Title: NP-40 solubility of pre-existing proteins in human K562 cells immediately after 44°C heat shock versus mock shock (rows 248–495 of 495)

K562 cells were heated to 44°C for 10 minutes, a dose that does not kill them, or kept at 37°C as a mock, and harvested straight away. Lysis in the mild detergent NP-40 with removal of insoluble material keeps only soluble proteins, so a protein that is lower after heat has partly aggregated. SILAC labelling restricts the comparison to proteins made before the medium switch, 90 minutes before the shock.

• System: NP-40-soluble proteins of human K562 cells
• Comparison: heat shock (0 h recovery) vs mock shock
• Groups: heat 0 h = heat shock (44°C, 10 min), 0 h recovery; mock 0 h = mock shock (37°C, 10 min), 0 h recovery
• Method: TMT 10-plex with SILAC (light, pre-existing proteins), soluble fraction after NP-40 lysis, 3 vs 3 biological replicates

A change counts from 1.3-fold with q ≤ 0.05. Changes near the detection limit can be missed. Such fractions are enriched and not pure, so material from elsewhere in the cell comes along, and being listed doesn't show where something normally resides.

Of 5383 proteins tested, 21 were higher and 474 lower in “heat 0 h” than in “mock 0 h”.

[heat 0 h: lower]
gene_name	name	fold_change	replicates_agreeing	q
RBM4	RNA-binding protein 4	1.6x	3/3	0.007
POLR1E	DNA-directed RNA polymerase I subunit RPA49	1.6x	3/3	0.003
MYBBP1A	Myb-binding protein 1A	1.6x	3/3	0.001
NAB2	NGFI-A-binding protein 2	1.6x	3/3	0.03
ZC3H18	Zinc finger CCCH domain-containing protein 18	1.6x	3/3	0.001
ACTR5	Actin-related protein 5	1.6x	3/3	0.02
RNGTT	mRNA-capping enzyme	1.6x	3/3	0.006
TST	Thiosulfate sulfurtransferase	1.6x	3/3	0.005
NXT2	NTF2-related export protein 2	1.6x	2/2	0.03
CTDP1	RNA polymerase II subunit A C-terminal domain phosphatase	1.6x	3/3	0.01
GTF2H1	General transcription factor IIH subunit 1	1.6x	3/3	0.005
CWC27	Spliceosome-associated protein CWC27 homolog	1.6x	3/3	0.002
NOC2L	Nucleolar complex protein 2 homolog	1.6x	3/3	0.0009
CRNKL1	Crooked neck-like protein 1	1.6x	3/3	0.002
TOP1	DNA topoisomerase 1	1.6x	3/3	0.0007
SMARCD1	SWI/SNF-related matrix-associated actin-dependent regulator of chromatin subfamily D member 1	1.6x	3/3	0.002
POU2F1	POU domain protein	1.6x	3/3	0.03
GTF3C2	General transcription factor 3C polypeptide 2	1.6x	3/3	0.03
SLU7	Pre-mRNA-splicing factor SLU7	1.6x	3/3	0.03
RANBP2	E3 SUMO-protein ligase RanBP2	1.6x	3/3	0.002
HOXB9	Homeobox protein Hox-B9	1.6x	3/3	0.02
HNRNPL	Heterogeneous nuclear ribonucleoprotein L	1.6x	3/3	0.0009
PRPF39	Pre-mRNA-processing factor 39	1.6x	3/3	0.009
GATAD2A	Transcriptional repressor p66-alpha	1.6x	3/3	0.001
DHX37	Probable ATP-dependent RNA helicase DHX37	1.6x	3/3	0.004
LEO1	RNA polymerase-associated protein LEO1	1.6x	3/3	0.008
PMS1	PMS1 protein homolog 1	1.6x	3/3	0.02
H2BC11	Histone H2B type 1-J	1.6x	2/2	0.01
MRPS18B	Small ribosomal subunit protein mS40	1.6x	3/3	0.01
IWS1	Protein IWS1 homolog	1.6x	3/3	0.02
MYSM1	Deubiquitinase MYSM1	1.6x	3/3	0.05
LENG8	Leukocyte receptor cluster member 8	1.6x	3/3	0.003
NXF1	Nuclear RNA export factor 1	1.6x	3/3	0.009
FANCI	Fanconi anemia group I protein	1.6x	3/3	0.001
RCC1	Regulator of chromosome condensation	1.6x	3/3	0.001
hCG_2039566	Histone H2A	1.5x	3/3	0.04
WRNIP1	ATPase WRNIP1	1.5x	3/3	0.006
CHERP	Calcium homeostasis endoplasmic reticulum protein	1.5x	3/3	0.001
ZNF592	Zinc finger protein 592	1.5x	3/3	0.005
SMARCAD1	SWI/SNF-related matrix-associated actin-dependent regulator of chromatin subfamily A containing DEAD/H box 1	1.5x	3/3	0.001
IRF2BP1	Interferon regulatory factor 2-binding protein 1	1.5x	3/3	0.003
CABIN1	Calcineurin-binding protein cabin-1	1.5x	3/3	0.02
RCOR1	REST corepressor 1	1.5x	3/3	0.001
CD2BP2	CD2 antigen cytoplasmic tail-binding protein 2	1.5x	3/3	0.02
GCFC2	Intron Large complex component GCFC2	1.5x	2/2	0.02
PAXBP1	PAX3- and PAX7-binding protein 1	1.5x	3/3	0.002
SMCHD1	Structural maintenance of chromosomes flexible hinge domain-containing protein 1	1.5x	3/3	0.0008
PTBP3	Polypyrimidine tract-binding protein 3	1.5x	3/3	0.004
SUMO1	Small ubiquitin-related modifier 1	1.5x	3/3	0.006
PARP12	Poly(ADP-ribose) polymerase family member 12	1.5x	3/3	0.02
SAP130	Histone deacetylase complex subunit SAP130	1.5x	3/3	0.03
NCOR1	Nuclear receptor corepressor 1	1.5x	3/3	0.02
DDX5	Probable ATP-dependent RNA helicase DDX5	1.5x	3/3	0.0009
NSUN5	28S rRNA (cytosine-C(5))-methyltransferase	1.5x	3/3	0.001
ARID4B	AT-rich interactive domain-containing protein 4B	1.5x	3/3	0.005
KIF20B	Kinesin-like protein KIF20B	1.5x	3/3	0.03
BYSL	Bystin	1.5x	3/3	0.003
POGZ	Pogo transposable element with ZNF domain	1.5x	3/3	0.007
RPRD1A	Regulation of nuclear pre-mRNA domain-containing protein 1A	1.5x	3/3	0.02
XRCC1	DNA repair protein XRCC1	1.5x	3/3	0.03
RBM25	RNA-binding protein 25	1.5x	3/3	0.001
DHX34	Probable ATP-dependent RNA helicase DHX34	1.5x	3/3	0.05
BPTF	Nucleosome-remodeling factor subunit BPTF	1.5x	3/3	0.007
NSD3	Histone-lysine N-methyltransferase NSD3	1.5x	3/3	0.04
UBN1	Ubinuclein-1	1.5x	3/3	0.02
POLD3	DNA polymerase delta subunit 3	1.5x	3/3	0.002
MORC2	ATPase MORC2	1.5x	3/3	0.008
RBM39	RNA-binding protein 39	1.5x	3/3	0.002
HEATR1	HEAT repeat-containing protein 1	1.5x	3/3	0.008
NELFB	Negative elongation factor B	1.5x	3/3	0.003
SAP18	Histone deacetylase complex subunit SAP18	1.5x	3/3	0.002
PPIL2	RING-type E3 ubiquitin-protein ligase PPIL2	1.5x	3/3	0.005
FRA10AC1	Protein FRA10AC1	1.5x	3/3	0.02
POLR1F	DNA-directed RNA polymerase I subunit RPA43	1.5x	3/3	0.01
SIN3A	Paired amphipathic helix protein Sin3a	1.5x	3/3	0.002
HMBOX1	Homeobox-containing protein 1	1.5x	3/3	0.007
AMMECR1	Nuclear protein AMMECR1	1.5x	3/3	0.03
ZFPM1	Zinc finger protein ZFPM1	1.5x	3/3	0.02
TRA2A	Transformer-2 protein homolog alpha	1.5x	3/3	0.001
CPSF4	Cleavage and polyadenylation specificity factor subunit 4	1.5x	3/3	0.01
AKAP8L	A-kinase anchor protein 8-like	1.5x	3/3	0.003
FANCD2	Fanconi anemia group D2 protein	1.5x	3/3	0.003
WAPL	Wings apart-like protein homolog	1.5x	3/3	0.02
SAMD1	Atherin	1.5x	3/3	0.03
SSU72	RNA polymerase II subunit A C-terminal domain phosphatase SSU72	1.5x	3/3	0.02
CHTOP	Chromatin target of PRMT1 protein	1.5x	3/3	0.02
XRCC6	X-ray repair cross-complementing protein 6	1.5x	3/3	0.001
RNF20	E3 ubiquitin-protein ligase BRE1A	1.5x	3/3	0.002
DMAP1	DNA methyltransferase 1-associated protein 1	1.5x	3/3	0.01
UBR5	E3 ubiquitin-protein ligase UBR5	1.5x	3/3	0.001
PRPF38A	Pre-mRNA-splicing factor 38A	1.5x	3/3	0.007
GFM2	Ribosome-releasing factor 2, mitochondrial	1.5x	3/3	0.01
KNL1	Outer kinetochore KNL1 complex subunit KNL1	1.5x	3/3	0.007
ARID1B	AT-rich interactive domain-containing protein 1B	1.5x	3/3	0.02
CEBPZ	CCAAT/enhancer-binding protein zeta	1.5x	3/3	0.04
H2AX	Histone H2AX	1.5x	3/3	0.04
HNRNPLL	Heterogeneous nuclear ribonucleoprotein L-like	1.5x	3/3	0.003
KIF20A	Kinesin-like protein KIF20A	1.5x	3/3	0.03
ESS2	Splicing factor ESS-2 homolog	1.5x	3/3	0.004
HOXB4	Homeobox protein Hox-B4	1.5x	3/3	0.04
RBM45	RNA-binding protein 45	1.5x	2/2	0.02
NSUN2	RNA cytosine C(5)-methyltransferase NSUN2	1.5x	3/3	0.004
TOP2A	DNA topoisomerase 2-alpha	1.5x	3/3	0.004
COIL	Coilin	1.5x	3/3	0.02
POLE2	DNA polymerase epsilon subunit 2	1.5x	3/3	0.005
MBD3	Methyl-CpG-binding domain protein 3	1.5x	3/3	0.006
SMTN	Smoothelin	1.5x	3/3	0.02
GTF2E2	Transcription initiation factor IIE subunit beta	1.4x	3/3	0.02
BRD3	Bromodomain-containing protein 3	1.4x	3/3	0.01
SUGP1	SURP and G-patch domain-containing protein 1	1.4x	3/3	0.01
MKI67	Antigen KI-67	1.4x	3/3	0.03
DDX46	Probable ATP-dependent RNA helicase DDX46	1.4x	3/3	0.002
TADA1	Transcriptional adapter 1	1.4x	3/3	0.04
RTN4IP1	NAD(P)H oxidoreductase RTN4IP1, mitochondrial	1.4x	3/3	0.02
DNTTIP2	Deoxynucleotidyltransferase terminal-interacting protein 2	1.4x	3/3	0.02
DHFR	Dihydrofolate reductase	1.4x	3/3	0.002
SYMPK	Symplekin	1.4x	3/3	0.01
GTF3C5	General transcription factor 3C polypeptide 5	1.4x	3/3	0.003
HMGN2	Non-histone chromosomal protein HMG-17	1.4x	3/3	0.03
RNF103-CHMP3	Protein RNF103-CHMP3	1.4x	2/2	0.01
MRPS26	Small ribosomal subunit protein mS26	1.4x	3/3	0.02
YY1	Transcriptional repressor protein YY1	1.4x	3/3	0.002
SND1	Staphylococcal nuclease domain-containing protein 1	1.4x	3/3	0.001
RNPS1	RNA-binding protein with serine-rich domain 1	1.4x	3/3	0.004
BAZ1B	Tyrosine-protein kinase BAZ1B	1.4x	3/3	0.006
PNN	Pinin	1.4x	3/3	0.002
ZNF687	Zinc finger protein 687	1.4x	3/3	0.01
JMJD6	Bifunctional arginine demethylase and lysyl-hydroxylase JMJD6	1.4x	3/3	0.03
HDAC1	Histone deacetylase 1	1.4x	3/3	0.003
MRPL1	Large ribosomal subunit protein uL1m	1.4x	3/3	0.004
TBRG4	FAST kinase domain-containing protein 4	1.4x	3/3	0.001
GADD45GIP1	Large ribosomal subunit protein mL64	1.4x	3/3	0.03
KDM1A	Lysine-specific histone demethylase 1A	1.4x	3/3	0.002
RAD17	Cell cycle checkpoint protein RAD17	1.4x	3/3	0.01
SAP30	Histone deacetylase complex subunit SAP30	1.4x	3/3	0.01
PPP4R3B	Serine/threonine-protein phosphatase 4 regulatory subunit 3B	1.4x	3/3	0.02
APTX	Aprataxin	1.4x	3/3	0.05
SRRM2	Serine/arginine repetitive matrix protein 2	1.4x	3/3	0.007
QKI	KH domain-containing RNA-binding protein QKI	1.4x	3/3	0.006
SNX15	Sorting nexin-15	1.4x	3/3	0.008
PMVK	Phosphomevalonate kinase	1.4x	3/3	0.02
SDAD1	Protein SDA1 homolog	1.4x	3/3	0.01
GOLPH3L	Golgi phosphoprotein 3-like	1.4x	3/3	0.03
TSFM	Elongation factor Ts, mitochondrial	1.4x	3/3	0.01
RBBP6	E3 ubiquitin-protein ligase RBBP6	1.4x	3/3	0.003
TCERG1	Transcription elongation regulator 1	1.4x	3/3	0.002
DIS3	Exosome complex exonuclease RRP44	1.4x	3/3	0.003
ZNF609	Zinc finger protein 609	1.4x	3/3	0.008
NCAPD3	Condensin-2 complex subunit D3	1.4x	3/3	0.004
SCAF1	Splicing factor, arginine/serine-rich 19	1.4x	3/3	0.02
FYTTD1	UAP56-interacting factor	1.4x	3/3	0.05
MAPRE2	Microtubule-associated protein RP/EB family member 2	1.4x	3/3	0.003
LRPPRC	Leucine-rich PPR motif-containing protein, mitochondrial	1.4x	3/3	0.003
CELF1	CUGBP Elav-like family member 1	1.4x	3/3	0.004
FIP1L1	Pre-mRNA 3'-end-processing factor FIP1	1.4x	3/3	0.005
WTAP	Pre-mRNA-splicing regulator WTAP	1.4x	3/3	0.007
RUNX1	Runt-related transcription factor 1	1.4x	3/3	0.03
THOC1	THO complex subunit 1	1.4x	3/3	0.007
SUMO2	Small ubiquitin-related modifier 2	1.4x	3/3	0.005
TP53BP1	TP53-binding protein 1	1.4x	3/3	0.003
UBE2E1	Ubiquitin-conjugating enzyme E2 E1	1.4x	3/3	0.02
MRPL17	39S ribosomal protein L17, mitochondrial	1.4x	3/3	0.03
MRPL40	Large ribosomal subunit protein mL40	1.4x	3/3	0.02
CHTF18	Chromosome transmission fidelity protein 18 homolog	1.4x	3/3	0.03
ACSM3	Acyl-coenzyme A synthetase ACSM3, mitochondrial	1.4x	3/3	0.005
ERCC4	DNA repair endonuclease XPF	1.4x	3/3	0.05
MTIF2	Translation initiation factor IF-2, mitochondrial	1.4x	3/3	0.02
MRPS31	Small ribosomal subunit protein mS31	1.4x	3/3	0.004
RNF169	E3 ubiquitin-protein ligase RNF169	1.4x	3/3	0.03
TMSB4X	Thymosin beta-4	1.4x	3/3	0.01
LIG1	DNA ligase 1	1.4x	3/3	0.007
RALY	RNA-binding protein Raly	1.4x	3/3	0.002
ISY1	Pre-mRNA-splicing factor ISY1 homolog	1.4x	3/3	0.008
CPSF2	Cleavage and polyadenylation specificity factor subunit 2	1.4x	3/3	0.003
ORC2	Origin recognition complex subunit 2	1.4x	3/3	0.004
SRSF10	Serine/arginine-rich splicing factor 10	1.4x	3/3	0.002
GTPBP4	GTP-binding protein 4	1.4x	3/3	0.03
MPHOSPH6	M-phase phosphoprotein 6	1.4x	2/2	0.05
MORC3	MORC family CW-type zinc finger protein 3	1.4x	3/3	0.009
TACO1	Translational activator of cytochrome c oxidase 1	1.4x	3/3	0.009
STIL	SCL-interrupting locus protein	1.4x	3/3	0.02
GNL3L	Guanine nucleotide-binding protein-like 3-like protein	1.4x	3/3	0.02
PPHLN1	Periphilin-1	1.4x	3/3	0.02
IK	Protein Red	1.4x	3/3	0.002
TTLL12	Tubulin--tyrosine ligase-like protein 12	1.4x	3/3	0.003
P0DN76	Splicing factor U2AF 35 kDa subunit-like protein	1.4x	3/3	0.002
DDX23	Probable ATP-dependent RNA helicase DDX23	1.4x	3/3	0.002
CBX8	Chromobox protein homolog 8	1.4x	3/3	0.03
AKR1C1	Aldo-keto reductase family 1 member C1	1.4x	2/2	0.02
CCAR2	Cell cycle and apoptosis regulator protein 2	1.4x	3/3	0.002
NR3C1	Glucocorticoid receptor	1.4x	3/3	0.01
KDM5C	Lysine-specific demethylase 5C	1.4x	3/3	0.01
SSRP1	FACT complex subunit SSRP1	1.4x	3/3	0.02
GRAP2	GRB2-related adapter protein 2	1.4x	3/3	0.008
GTPBP10	GTP-binding protein 10	1.4x	3/3	0.005
SPDL1	Protein Spindly	1.4x	3/3	0.04
POLR1B	DNA-directed RNA polymerase I subunit RPA2	1.4x	3/3	0.004
WDHD1	WD repeat and HMG-box DNA-binding protein 1	1.4x	3/3	0.005
DEK	Protein DEK	1.3x	3/3	0.003
PRPF3	U4/U6 small nuclear ribonucleoprotein Prp3	1.3x	3/3	0.005
VIRMA	Protein virilizer homolog	1.3x	3/3	0.005
TDP1	Tyrosyl-DNA phosphodiesterase 1	1.3x	3/3	0.04
DOHH	Deoxyhypusine hydroxylase	1.3x	3/3	0.05
MTA2	Metastasis-associated protein MTA2	1.3x	3/3	0.005
NFATC2IP	NFATC2-interacting protein	1.3x	3/3	0.02
XRN2	5'-3' exoribonuclease 2	1.3x	3/3	0.009
TOMM34	Mitochondrial import receptor subunit TOM34	1.3x	3/3	0.02
USP3	Ubiquitin carboxyl-terminal hydrolase 3	1.3x	3/3	0.02
RBM17	Splicing factor 45	1.3x	3/3	0.004
THOC2	THO complex subunit 2	1.3x	3/3	0.006
FAM50A	Protein FAM50A	1.3x	3/3	0.007
FIRRM	FIGNL1-interacting regulator of recombination and mitosis	1.3x	3/3	0.05
TRIM28	Transcription intermediary factor 1-beta	1.3x	3/3	0.004
EHMT2	Histone-lysine N-methyltransferase EHMT2	1.3x	3/3	0.02
POLR3B	DNA-directed RNA polymerase III subunit RPC2	1.3x	3/3	0.004
BOP1	Ribosome biogenesis protein BOP1	1.3x	3/3	0.02
POLR1C	DNA-directed RNA polymerases I and III subunit RPAC1	1.3x	3/3	0.005
ADAR	Double-stranded RNA-specific adenosine deaminase	1.3x	3/3	0.002
BRD2	Bromodomain-containing protein 2	1.3x	3/3	0.04
RBM26	RNA-binding protein 26	1.3x	3/3	0.005
GTF2E1	General transcription factor IIE subunit 1	1.3x	3/3	0.009
NCAPH2	Condensin-2 complex subunit H2	1.3x	3/3	0.03
EP400	E1A-binding protein p400	1.3x	3/3	0.02
TADA3	Transcriptional adapter 3	1.3x	3/3	0.04
POLR1A	DNA-directed RNA polymerase I subunit RPA1	1.3x	3/3	0.004
FLCN	Folliculin	1.3x	3/3	0.04
OTUD7B	OTU domain-containing protein 7B	1.3x	2/2	0.05
HADHB	Trifunctional enzyme subunit beta, mitochondrial	1.3x	3/3	0.01
SCAF4	SR-related and CTD-associated factor 4	1.3x	3/3	0.008
CPT2	Carnitine O-palmitoyltransferase 2, mitochondrial	1.3x	3/3	0.007
GTF2H2	General transcription factor IIH subunit 2	1.3x	3/3	0.01
POLR1G	DNA-directed RNA polymerase I subunit RPA34	1.3x	3/3	0.02
GPATCH8	G patch domain-containing protein 8	1.3x	3/3	0.02
RBM10	RNA-binding protein 10	1.3x	3/3	0.004
AKAP8	A-kinase anchor protein 8	1.3x	3/3	0.02
MYD88	Myeloid differentiation primary response protein MyD88	1.3x	3/3	0.02
NDUFA6	NADH dehydrogenase [ubiquinone] 1 alpha subcomplex subunit 6	1.3x	3/3	0.03
CLSPN	Claspin	1.3x	3/3	0.03
VRK3	Serine/threonine-protein kinase VRK3	1.3x	3/3	0.04
HNRNPF	Heterogeneous nuclear ribonucleoprotein F	1.3x	3/3	0.002
TRIM11	E3 ubiquitin-protein ligase TRIM11	1.3x	3/3	0.02
CLASRP	CLK4-associating serine/arginine rich protein	1.3x	2/2	0.04
SFPQ	Splicing factor, proline- and glutamine-rich	1.3x	3/3	0.005
CWF19L2	CWF19-like protein 2	1.3x	3/3	0.02
FPGS	Folylpolyglutamate synthase, mitochondrial	1.3x	3/3	0.04
CTNND1	Catenin delta-1	1.3x	3/3	0.003
UBP1	Upstream-binding protein 1	1.3x	3/3	0.02
TTK	Dual specificity protein kinase TTK	1.3x	3/3	0.007